slc25a11 – Mitochondrial 2-oxoglutarate/malate carrier protein in Danio rerio

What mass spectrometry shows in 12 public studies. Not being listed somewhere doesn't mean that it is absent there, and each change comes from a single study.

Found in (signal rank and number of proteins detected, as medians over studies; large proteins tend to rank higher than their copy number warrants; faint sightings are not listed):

  ventricle — #130 of 5000 (1 study)
  atrium — #160 of 5300 (1 study)
  PAC2 cells — #280 of 6400 (1 study)
  heart — #190 of 1200 (1 study)
  larva — #380 of 3700 (2 studies, 310 to 450)
  heart atrium — #290 of 830 (1 study)
  heart ventricle — #210 of 440 (1 study)
  sperm — #790 of 4700 (1 study)
  larval trunk — #920 of 5700 (1 study)
  gastrointestinal tract — #980 of 1700 (1 study)
  eye — #1300 of 2700 (1 study)
  liver — #1800 of 5200 (1 study)

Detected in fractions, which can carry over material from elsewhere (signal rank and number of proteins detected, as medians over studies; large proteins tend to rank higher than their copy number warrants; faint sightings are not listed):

  retina photoreceptors, outer segments — #270 of 1000 (1 study)